**Conserved oligomeric Golgi complex subunit 2 (Cog2), Mus musculus**

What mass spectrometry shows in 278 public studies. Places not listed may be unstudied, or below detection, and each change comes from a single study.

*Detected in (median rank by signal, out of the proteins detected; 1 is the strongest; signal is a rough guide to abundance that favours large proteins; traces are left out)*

  visceral adipose tissue | no. 340 of 8700 (1 study)
  subcutaneous adipose tissue | no. 370 of 8700 (1 study)
  Hepa 1-6 cells | no. 1100 of 7800 (1 study)
  pancreatic islets | no. 1200 of 7200 (4 studies, 670 to 1900)
  pelvis | no. 1300 of 6100 (1 study)
  round spermatids | no. 1600 of 6100 (2 studies, 1300 to 1800)
  MIN6 cells | no. 1500 of 5600 (2 studies, 1500 to 1600)
  femur | no. 1600 of 6200 (1 study)
  pericytes | no. 1500 of 5000 (1 study)
  proximal colon | no. 1700 of 5900 (1 study)
  forearm bone | no. 1800 of 6400 (1 study)
  testis | no. 1800 of 6600 (6 studies, 130 to 4000)
  ML-1 cells | no. 2000 of 7000 (1 study)
  colon epithelial cells | no. 1900 of 5800 (4 studies, 1700 to 2200)
  N9 microglia | no. 2000 of 6300 (1 study)
  distal colon | no. 2000 of 6000 (1 study)
  lacrimal gland | no. 980 of 1500 (1 study)
  cortical astrocytes | no. 2100 of 6500 (1 study)
  NSC-34 cells | no. 2100 of 6300 (1 study)
  podocytes | no. 2300 of 7400 (1 study)
  spermatocytes | no. 2300 of 7000 (1 study)
  lymph node T cells | no. 2300 of 7000 (1 study)
  mini-oocytes | no. 2200 of 6000 (1 study)
  lung fibroblasts | no. 2400 of 7100 (1 study)
  hippocampal neurons | no. 2400 of 7300 (2 studies, 1600 to 3300)
  CGR8 cells | no. 2200 of 6000 (1 study)
  Paneth cells | no. 2000 of 4600 (1 study)
  sublingual gland | no. 1800 of 3900 (1 study)
  Paneth cells (Mus musculus with Salmonella enterica) | no. 2000 of 4600 (1 study)
  gastric epithelial cells | no. 2000 of 4400 (1 study)
  pancreas | no. 2600 of 7400 (2 studies, 2500 to 2800)
  MutuDC cells | no. 2500 of 6400 (1 study)
  B16 cells | no. 2300 of 5600 (1 study)
  retina | no. 2600 of 6700 (4 studies, 2200 to 4500)
  full-grown oocytes | no. 2000 of 4200 (1 study)
  spermatogonia | no. 2700 of 7300 (1 study)
  kidney tubules | no. 2400 of 5600 (1 study)
  dorsal root ganglion | no. 2900 of 7900 (3 studies, 1100 to 3100)
  fibroblasts | no. 2600 of 6400 (2 studies, 2500 to 2700)
  B cells | no. 2700 of 7000 (2 studies, 1800 to 3700)
  submandibular gland | no. 2000 of 3900 (1 study)
  iKras PDAC cells | no. 2400 of 5100 (1 study)
  glomeruli | no. 3200 of 9700 (1 study)
  LLC cells | no. 2400 of 5500 (1 study)
  small intestine | no. 2500 of 6000 (2 studies, 1600 to 3500)
  large intestine | no. 2800 of 7300 (1 study)
  gonadal white adipocytes | no. 2900 of 7600 (1 study)
  colon epithelium (Mus musculus with Citrobacter rodentium) | no. 2700 of 6300 (1 study)
  activated B cells | no. 3000 of 7800 (2 studies, 2500 to 3400)
  E0771 cells | no. 2600 of 6000 (1 study)
  ileum | no. 2600 of 6100 (1 study)
  BV-2 cells | no. 2900 of 7100 (2 studies, 2100 to 3600)
  colon | no. 2600 of 5700 (6 studies, 2000 to 3500)
  neural retina | no. 2700 of 6200 (2 studies, 960 to 4500)
  liver sinusoidal endothelial cells | no. 2800 of 6500 (1 study)
  sperm | no. 2300 of 4600 (2 studies, 1600 to 3100)
  nucleus pulposus | no. 2300 of 4300 (1 study)
  activated CD4+ T cells | no. 2400 of 4400 (1 study)
  calvarial osteoblasts | no. 2500 of 4800 (1 study)
  cortical neurons (Mus musculus with West Nile virus) | no. 2500 of 4800 (1 study)
  skin fibroblasts | no. 2600 of 5400 (1 study)
  embryonic fibroblasts | no. 2900 of 6700 (15 studies, middle half 2600 to 3800)
  hepatoma cells | no. 3300 of 8600 (1 study)
  C2C12 cells | no. 3100 of 7200 (1 study)
  diaphragm | no. 2800 of 6100 (1 study)
  oocytes | no. 2300 of 3900 (2 studies, 1300 to 3200)
  intestinal epithelial cells | no. 3100 of 7300 (1 study)
  embryo head | no. 3200 of 7400 (1 study)
  IMG microglial cells | no. 3300 of 7700 (2 studies, 2900 to 3700)
  B16-F10 cells | no. 3200 of 7400 (1 study)
  Th2 cells | no. 3200 of 7200 (2 studies, 2500 to 3800)
  bEnd.3 cells | no. 2800 of 5300 (2 studies, 2400 to 3200)
  calvaria | no. 2600 of 4600 (1 study)
  AML cells | no. 2800 of 5600 (1 study)
  mast cells | no. 3100 of 6600 (1 study)
  activated splenocytes | no. 2700 of 5000 (1 study)
  blood progenitor cells | no. 3500 of 8300 (1 study)
  hepatocytes | no. 3200 of 7100 (2 studies, 2700 to 3800)
  γδT17 cells | no. 3000 of 6100 (1 study)
  AML12 cells | no. 2900 of 5800 (2 studies, 2400 to 3500)
  Ba/F3 cells | no. 2800 of 5300 (2 studies, 2000 to 3600)
  forebrain | no. 3400 of 7600 (1 study)
  forebrain excitatory neurons | no. 2700 of 4700 (1 study)
  stomach | no. 3500 of 7700 (3 studies, 3200 to 4800)
  pancreatic cancer organoids | no. 2900 of 5100 (1 study)
  cytotoxic T cells | no. 3300 of 6700 (4 studies, 3200 to 3900)
  heart | no. 3100 of 5900 (5 studies, 1800 to 5000)
  cecum | no. 2700 of 4200 (1 study)
  epididymal white adipose tissue | no. 3400 of 6700 (2 studies, 2800 to 4000)
  lung neutrophils | no. 2700 of 4200 (1 study)
  cortical neurons | no. 3100 of 5500 (5 studies, 2500 to 4400)
  bone marrow neutrophils | no. 2700 of 4100 (2 studies, 2600 to 2700)
  embryonic stem cells | no. 3200 of 5900 (12 studies, middle half 2800 to 3700)
  bone marrow | no. 3600 of 7600 (2 studies, 3500 to 3800)
  liver endothelial cells | no. 2700 of 4100 (1 study)
  naive CD4+ T cells | no. 2600 of 3800 (1 study)
  spleen | no. 3700 of 7500 (9 studies, middle half 3300 to 4600)
  liver | no. 3300 of 6000 (39 studies, middle half 2700 to 3900)
  intestine | no. 3800 of 7800 (2 studies, 3300 to 4300)
  natural killer cells | no. 2900 of 4600 (2 studies)
  cortex | no. 3500 of 6700 (1 study)
  macrophages | no. 3200 of 5500 (2 studies, 2700 to 3600)
  spinal cord neural stem cells | no. 3200 of 5400 (1 study)
  cerebellum | no. 3200 of 5500 (1 study)
  bone marrow-derived macrophages | no. 3400 of 6300 (6 studies, 1500 to 3700)
  Neuro-2a cells | no. 3700 of 7200 (2 studies, 3500 to 3900)
  heart left ventricle | no. 3100 of 5100 (1 study)
  preosteoclasts | no. 3300 of 5600 (1 study)
  hippocampus | no. 3800 of 7300 (6 studies, 990 to 5000)
  immortalized macrophages | no. 3200 of 4900 (1 study)
  CD8+ T cells | no. 3700 of 6800 (9 studies, middle half 3200 to 4000)
  gonadal adipose tissue | no. 3600 of 6400 (1 study)
  lung | no. 4000 of 7900 (7 studies, 3000 to 5200)
  cultured microglia | no. 3800 of 7000 (1 study)
  primary myoblasts | no. 3500 of 6000 (1 study)
  primary neurons | no. 4300 of 9200 (1 study)
  late 2-cell embryo | no. 3300 of 5200 (2 studies, 3100 to 3500)
  ovary | no. 3800 of 6900 (2 studies, 3100 to 4400)
  kidney | no. 3600 of 6300 (12 studies, middle half 3000 to 4200)
  somites | no. 3900 of 7500 (1 study)
  CD4+ T cells | no. 3800 of 7100 (6 studies, 3300 to 5100)
  spleen B cells | no. 3500 of 5900 (2 studies, 3300 to 3700)
  immortalized bone marrow-derived macrophages | no. 3300 of 5100 (3 studies, 2400 to 3700)
  subcutaneous white adipose tissue | no. 3900 of 7100 (2 studies, 3600 to 4100)
  spinal cord macrophages | no. 4200 of 8400 (1 study)
  blastocyst | no. 3400 of 5200 (2 studies, 2800 to 3900)
  brain | no. 4000 of 7200 (10 studies, middle half 3700 to 4500)
  NIH-3T3 cells | no. 3900 of 6800 (1 study)
  paw skin | no. 3900 of 6900 (2 studies, 3800 to 4000)
  MII oocytes | no. 3400 of 5200 (2 studies)
  late 1-cell embryo | no. 3400 of 5200 (2 studies, 3400 to 3500)
  T cells | no. 4100 of 7400 (1 study)
  anterior presomitic mesoderm | no. 4100 of 7500 (1 study)
  midbrain | no. 3500 of 5100 (1 study)
  striatum | no. 4100 of 7000 (2 studies, 3400 to 4900)
  thoracic aorta | no. 4500 of 7900 (1 study)
  lung tumor | no. 3800 of 5500 (1 study)
  cerebral cortex | no. 4400 of 7500 (2 studies, 4200 to 4500)
  microglia | no. 4300 of 7200 (4 studies, 3700 to 6300)
  RAW264.7 cells | no. 4000 of 6200 (1 study)
  LM3 cells | no. 3900 of 5800 (1 study)
  gastruloids | no. 3800 of 5500 (1 study)
  tenocytes | no. 4000 of 6200 (1 study)
  posterior presomitic mesoderm | no. 4500 of 7400 (1 study)
  hematopoietic progenitor cells | no. 4300 of 6600 (1 study)
  J774A.1 cells | no. 4100 of 5900 (1 study)
  sciatic nerve | no. 4500 of 7100 (2 studies, 4400 to 4500)
  hypothalamus | no. 4400 of 6700 (2 studies, 4000 to 4700)
  thalamus | no. 5000 of 8800 (1 study)
  thymus | no. 4800 of 7900 (2 studies, 4300 to 5300)
  brain endothelial cells | no. 4600 of 7200 (1 study)
  cardiac outflow tract | no. 4300 of 6200 (1 study)
  MH22a cells | no. 4400 of 6300 (1 study)
  peritoneal macrophages | no. 4500 of 6800 (1 study)
  splenic red pulp macrophages | no. 4500 of 6400 (1 study)
  adipose tissue | no. 4500 of 6500 (1 study)
  spinal cord stem cell cultures | no. 5100 of 7700 (1 study)
  kidney glomerulus | no. 5600 of 8800 (1 study)

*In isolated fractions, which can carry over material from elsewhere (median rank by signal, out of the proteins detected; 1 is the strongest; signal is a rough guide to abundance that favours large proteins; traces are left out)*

  cerebral cortex, cytosol | no. 2300 of 8200 (1 study)
  hippocampus, cytosol | no. 2300 of 7800 (1 study)

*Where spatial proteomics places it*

  cytoplasm (UniProt gives Golgi) | liver

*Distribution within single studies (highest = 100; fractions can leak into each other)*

  BV-2 cells 100, cultured microglia 69, microglia 43
  large intestine 100, stomach 80, lung 75, spleen 70, down to brain 43
  dorsal root ganglion 100, paw skin 15, dorsal spinal cord 7, sciatic nerve 7
  fractions of neural stem cells: cytosol 100, whole 73, nucleus 25

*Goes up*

  LPS + IL-4 stimulation vs naive [primary B cells from mouse lymph nodes, activated in culture]: 2.8-fold (n=3)
  medium from Atg7 knockout adipocytes vs medium from wild type adipocytes, both on high-fat diet [medium conditioned for 24 h by gonadal white adipose tissue adipocytes from high-fat-diet-fed mice]: 2-fold (n=4)
  ethanol vs untreated, in Bbs4 knockout cells [mouse kidney medullary (KM) cells]: quantified only in Bbs4 KO EtOH (n=3)
  hepatocyte-specific Atg7 knockout vs control [cytoplasmic fraction of livers from 3-month-old C57BL/6 mice]: 1.5-fold
  hepatocyte Atg7 knockout with p62 S351A vs control [cytoplasmic fraction of livers from 3-month-old C57BL/6 mice]: 1.8-fold
  APP NL-G-F knock-in vs wild type, 12 months old [CD11b-positive microglia isolated from cerebrum of mice]: 2-fold (n=3)
  24 h 2D culture of primary hepatocytes vs whole liver [primary hepatocytes isolated from liver of adult male C57BL/6NTac mice and 2D-cultured vs liver of adult male C57BL/6NTac mice]: 2.5-fold (n=8)

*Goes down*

  wild-type C. rodentium-attached cells (6 dpi) vs uninfected [EpCAM+ colonic epithelial cells sorted from distal colon of C57BL/6 mice]: 1.5-fold (n=3)
  CRM12 C. rodentium-attached cells (6 dpi) vs uninfected [EpCAM+ colonic epithelial cells sorted from distal colon of C57BL/6 mice]: 1.6-fold (n=3)
  48 h of epiblast-like cell induction vs untreated [mouse embryonic stem cells (E14TG2a) differentiated towards epiblast-like cells]: 1.5-fold (n=4)
  72 h of epiblast-like cell induction vs untreated [mouse embryonic stem cells (E14TG2a) differentiated towards epiblast-like cells]: 1.6-fold (n=4)
  LPS (6 h) vs untreated [immortalized mouse macrophages (wild type)]: 2-fold (n=3)
  high-fat diet with ethanol in drinking water vs untreated [peptidisc membrane protein library from liver of mice]: 1.6-fold (n=3)

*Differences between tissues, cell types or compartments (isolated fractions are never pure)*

  distal vs proximal colon epithelium [Mus musculus]: 1.8-fold lower (n=4)
  dorsal spinal cord vs dorsal root ganglia [Mus musculus]: 13-fold lower (n=6)
  kidney vs brain [Mus musculus]: 1.5-fold higher (n=2)
  liver vs brain [Mus musculus]: 1.4-fold higher (n=2)
  lung vs liver [Mus musculus membranes]: 2.7-fold lower (n=3)
  nucleus vs whole cell input [mouse neural stem cells]: 2.9-fold lower (n=4)
  nucleus vs cytosol [mouse neural stem cells]: 4.1-fold lower (n=4)

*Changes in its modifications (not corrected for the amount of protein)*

  S162 phosphorylation (Q921L5): HBSS starvation (1 h) vs fed DMEM, in ULK1-re-expressing cells [ULK1/ULK2 double knockout mouse embryonic fibroblasts]: 3.2-fold higher (n=5)